# 3-O-p-Coumaroylquinic acid O-glucoside

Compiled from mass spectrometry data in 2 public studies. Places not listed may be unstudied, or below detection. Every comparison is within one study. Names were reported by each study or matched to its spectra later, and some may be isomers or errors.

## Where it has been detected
fruit (Eriobotrya japonica) | 1 study
fruit (Prunus armeniaca) | 1 study

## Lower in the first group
white-fleshed vs orange-fleshed cultivars [fruit flesh of loquat cultivars]: 2.4× (n=7)